Homo sapiens STARD3NL STARD3 N-terminal-like protein (entries 1 to 167 of 335)

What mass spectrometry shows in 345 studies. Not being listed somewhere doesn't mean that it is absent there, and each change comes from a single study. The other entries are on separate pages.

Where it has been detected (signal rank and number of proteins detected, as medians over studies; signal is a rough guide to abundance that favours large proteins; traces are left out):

blood outgrowth endothelial cells: no. 1500 of 8300 (1 study)
kidney endothelial cells: no. 1600 of 8500 (1 study)
lung endothelial cells: no. 1600 of 8500 (1 study)
hippocampus: no. 1300 of 5300 (1 study)
aortic endothelial cells: no. 1700 of 8600 (1 study)
cardiac endothelial cells: no. 1700 of 8400 (1 study)
liver endothelial cells: no. 1700 of 8400 (1 study)
brain endothelial cells: no. 1800 of 8500 (1 study)
hepatocyte-like cells: no. 1400 of 3300 (1 study)
iPSC-derived microglia: no. 1700 of 5000 (2 studies, 1500 to 1900)
granulosa cells: no. 1800 of 5700 (1 study)
CD4+ CAR-T cells: no. 1700 of 5100 (1 study)
CD8+ CAR-T cells: no. 2000 of 6400 (1 study)
neural stem cells: no. 2300 of 8400 (2 studies, 1800 to 2900)
RKO cells: no. 1800 of 5000 (2 studies, 280 to 3300)
cholangiocytes: no. 2200 of 7500 (1 study)
microglia: no. 2400 of 7200 (1 study)
iPSC-derived cardioids: no. 1900 of 4600 (1 study)
Flp-In T-REx 293 cells: no. 2600 of 8300 (1 study)
IMR-90 cells: no. 2500 of 7500 (1 study)
glioblastoma primary cells: no. 1600 of 3200 (1 study)
MEG-01 cells: no. 2500 of 7300 (2 studies, 1900 to 3100)
intermediate monocytes: no. 1900 of 4100 (1 study)
endothelial colony forming cells: no. 2800 of 8300 (1 study)
PSN1 cells: no. 3000 of 8900 (1 study)
VCaP cells: no. 2600 of 6300 (2 studies, 1800 to 3400)
iPSC-derived midbrain dopaminergic neurons: no. 2700 of 6800 (2 studies, 2300 to 3100)
monocyte-derived macrophages: no. 2500 of 5800 (4 studies, 2200 to 3100)
HL-60 cells: no. 2200 of 4600 (2 studies, 1100 to 3300)
SW480 cells: no. 2800 of 6900 (5 studies, 1700 to 5100)
prostate cancer organoids: no. 2800 of 7100 (1 study)
glioblastoma: no. 3000 of 8300 (2 studies, 2200 to 3900)
dentate gyrus: no. 2400 of 4900 (1 study)
LGG275 astrocytoma cells: no. 2500 of 5300 (1 study)
DU145 cells: no. 2700 of 6200 (2 studies)
THP-1 cells: no. 2700 of 6000 (5 studies, 1600 to 3900)
umbilical vein endothelial cells: no. 2700 of 5900 (3 studies, 2600 to 4300)
H460 cells: no. 2800 of 6500 (1 study)
leukemic stem/progenitor cells: no. 3100 of 7800 (1 study)
DAOY cells: no. 3000 of 7000 (1 study)
induced neurons: no. 2900 of 6800 (4 studies, 1800 to 4000)
iPSC-derived astrocytes: no. 2900 of 6900 (3 studies, 2500 to 3800)
differentiated neural progenitor cells: no. 2800 of 5900 (1 study)
SH-SY5Y cells: no. 3300 of 8400 (7 studies, 2700 to 5700)
gingival fibroblasts (Homo sapiens with Human alphaherpesvirus 1): no. 2600 of 5200 (1 study)
BE(2)-C cells: no. 3200 of 7400 (1 study)
CD4+ T cells: no. 3200 of 7700 (2 studies, 2300 to 4200)
3D bone model: no. 2200 of 3300 (1 study)
iPSC-derived cardiomyocytes: no. 3400 of 8500 (2 studies, 2800 to 4100)
CaOV3 cells: no. 2600 of 5000 (1 study)
hESC-derived organoids: no. 3200 of 7200 (1 study)
brain microvascular endothelial cells: no. 2800 of 5300 (3 studies, 2600 to 3200)
MIA PaCa-2 cells: no. 3400 of 7700 (2 studies)
RH36 cells: no. 2500 of 4300 (1 study)
fibroblasts: no. 2700 of 4700 (3 studies, 2500 to 2900)
LNCaP cells: no. 3100 of 6300 (2 studies, 2900 to 3400)
T-REx-293 cells: no. 3700 of 8900 (1 study)
H4 cells: no. 2800 of 5100 (1 study)
EA.hy926 cells: no. 3500 of 7900 (2 studies, 2600 to 4400)
limbal epithelial stem cells: no. 2500 of 4100 (1 study)
skin fibroblasts: no. 2800 of 5100 (4 studies, 1800 to 5500)
NB4 cells: no. 2500 of 3800 (1 study)
HUVEC: no. 3700 of 8500 (3 studies, 1800 to 4300)
Panc-1 cells: no. 3400 of 7200 (4 studies, 2800 to 4300)
mobilized peripheral blood CD34+ cells: no. 3700 of 8300 (1 study)
U-87 MG cells: no. 3600 of 7900 (2 studies, 2900 to 4400)
cardiac fibroblasts: no. 2600 of 3900 (1 study)
22Rv1 cells: no. 3200 of 6000 (5 studies, 1800 to 4600)
SW1463 cells: no. 3800 of 8600 (1 study)
iPSC-derived dopaminergic neurons: no. 3900 of 8800 (1 study)
induced hepatocytes: no. 3200 of 5900 (1 study)
brain organoids (Homo sapiens with Oropouche virus): no. 3000 of 5200 (1 study)
skin tumor: no. 3400 of 6500 (1 study)
astrocytes: no. 3100 of 5600 (1 study)
SW620 cells: no. 3500 of 6800 (3 studies, 3400 to 4300)
LPS141 cells: no. 3800 of 8200 (1 study)
HEK293 cells: no. 3600 of 7100 (18 studies, middle half 2600 to 4300)
proximal tubular epithelial cells: no. 3400 of 6400 (1 study)
skin: no. 3100 of 5400 (1 study)
CA1 region of hippocampus: no. 3100 of 5300 (1 study)
MelJuSo cells: no. 3500 of 6700 (1 study)
T cells: no. 3100 of 5300 (2 studies, 2900 to 3400)
placenta barrier model: no. 3600 of 7000 (1 study)
MCF10A cells: no. 3700 of 7200 (3 studies, 3000 to 4000)
A549 cells: no. 3800 of 7400 (10 studies, middle half 2400 to 4000)
LX-2 cells: no. 3700 of 7300 (2 studies, 2800 to 4600)
QBI-293 cells: no. 3700 of 7000 (1 study)
iPSC-derived endothelial cells: no. 3600 of 6700 (1 study)
perirhinal cortex: no. 3100 of 4900 (1 study)
astrocytes (Homo sapiens with Severe acute respiratory syndrome coronavirus 2): no. 3300 of 5600 (1 study)
valve interstitial cells: no. 3800 of 7600 (1 study)
H1299 cells: no. 3800 of 7500 (2 studies, 3400 to 4200)
astrocytes (Homo sapiens with Human immunodeficiency virus 1 with Severe acute respiratory syndrome coronavirus 2): no. 3300 of 5600 (1 study)
MDA-MB-231 cells: no. 4100 of 8500 (6 studies, 2100 to 5600)
peripheral blood mononuclear cells: no. 3500 of 6300 (3 studies, 3300 to 4100)
SK-MEL-28 cells: no. 3700 of 7000 (2 studies, 2200 to 5300)
iPSC-derived macrophages: no. 3200 of 5300 (3 studies, 1500 to 4800)
SK-MEL-147 cells: no. 4000 of 8000 (1 study)
cortical organoids: no. 3300 of 5500 (2 studies, 3000 to 3700)
iPSC-derived neurons: no. 3900 of 7500 (4 studies, 3000 to 5300)
blood neutrophils: no. 3100 of 4500 (3 studies, 2900 to 3200)
melanoma cells: no. 3900 of 7400 (1 study)
SNU-387 cells: no. 3600 of 6300 (2 studies, 2900 to 4400)
thoracic aorta: no. 3800 of 6800 (1 study)
MFM223 and MDA-MB-231 cells: no. 3900 of 6900 (1 study)
Hs 578T cells: no. 3600 of 5800 (1 study)
PC-3 cells: no. 3900 of 6900 (5 studies, 2000 to 5200)
jejunal enteroids: no. 3900 of 6700 (1 study)
U2OS cells: no. 4200 of 7600 (5 studies, 2800 to 4600)
AML cells: no. 3800 of 6300 (2 studies, 3300 to 4300)
NCI-H2030 cells: no. 4300 of 7900 (1 study)
lentoid bodies: no. 4500 of 8700 (1 study)
iPSC-derived retinal pigment epithelium: no. 4300 of 7600 (1 study)
SU.86.86 cells: no. 4400 of 7900 (1 study)
induced pluripotent stem cells: no. 4300 of 7800 (7 studies, 3100 to 5000)
KM12SM cells: no. 4000 of 6700 (1 study)
SK-MEL-2 cells: no. 4400 of 8000 (1 study)
A549 cells (Homo sapiens with Influenza A virus): no. 4600 of 8800 (2 studies, 4300 to 4900)
HEK293T cells: no. 4200 of 7300 (10 studies, middle half 3800 to 4900)
Huh7 cells: no. 4300 of 7800 (6 studies, 1300 to 6100)
neutrophils: no. 3500 of 5000 (1 study)
EBC-1 cells: no. 4200 of 7100 (1 study)
hepatic stellate cells: no. 4000 of 6400 (1 study)
dermal microvascular endothelial cells: no. 4100 of 6700 (2 studies, 3800 to 4400)
pericytes: no. 4000 of 6500 (1 study)
1321N1 cells: no. 5300 of 11000 (1 study)
DLD-1 cells: no. 4800 of 8900 (3 studies, 3700 to 5400)
pericytes (Homo sapiens with Human immunodeficiency virus 1 with Severe acute respiratory syndrome coronavirus 2): no. 4100 of 6500 (1 study)
Jurkat cells: no. 4700 of 8400 (3 studies, 3600 to 5000)
cerebral organoids: no. 4500 of 7700 (2 studies, 3800 to 5200)
iPSC-derived astrocytes (Homo sapiens with JC polyomavirus): no. 4500 of 7600 (1 study)
U937 cells: no. 4300 of 6800 (2 studies, 4100 to 4500)
ARPE-19 cells: no. 4200 of 6600 (2 studies, 3200 to 5100)
pericytes (Homo sapiens with Severe acute respiratory syndrome coronavirus 2): no. 4200 of 6500 (1 study)
HMy2.C1R cells: no. 4600 of 7700 (1 study)
cultured adipocytes: no. 4100 of 6000 (1 study)
liver sinusoidal endothelial cells: no. 4400 of 6800 (1 study)
HCT116 cells: no. 4100 of 6000 (7 studies, 2800 to 6700)
A673 cells: no. 4300 of 6300 (1 study)
MCF-7 cells: no. 4700 of 7700 (4 studies, 3600 to 5400)
KM12C cells: no. 4400 of 6800 (1 study)
BLM cells: no. 4800 of 7700 (1 study)
HT-1080 cells: no. 5000 of 8500 (2 studies)
K562 cells: no. 4800 of 7700 (8 studies, middle half 4200 to 4900)
lung: no. 4700 of 7300 (2 studies, 3600 to 5700)
A375 cells: no. 4900 of 8000 (3 studies, 4400 to 4900)
HAP1 cells: no. 4600 of 7100 (5 studies, 3600 to 5200)
liver metastasis: no. 4700 of 7000 (1 study)
kidney tubular epithelial cells: no. 5400 of 9200 (1 study)
A431 cells: no. 5000 of 7900 (1 study)
iPSC-derived cardiac cells: no. 4700 of 6800 (1 study)
iPSC-derived neural cells: no. 5200 of 8300 (1 study)
HFFF-TERT fibroblasts (Homo sapiens with Human betaherpesvirus 5): no. 5100 of 7800 (1 study)
HepG2 cells: no. 5200 of 7700 (5 studies, 2200 to 5800)
renal proximal tubular epithelial cells: no. 5100 of 7500 (1 study)
lymphoma cell lines: no. 5700 of 9100 (1 study)
BT-20 cells: no. 5400 of 8100 (1 study)
renal proximal tubular epithelial cells (Homo sapiens with BK polyomavirus): no. 5200 of 7500 (1 study)
NCI-H1975 cells: no. 5300 of 7900 (1 study)
T-ALL cells: no. 5200 of 7500 (1 study)
TT cells: no. 5500 of 8100 (1 study)
trophectoderm-like cells: no. 5700 of 8600 (1 study)
prefrontal cortex: no. 5700 of 8500 (1 study)
NCI-H660 cells: no. 6100 of 9500 (1 study)
COR-L24 cells: no. 5900 of 8500 (1 study)
prostate cancer cells: no. 6400 of 9600 (1 study)
embryoid bodies: no. 6600 of 9500 (1 study)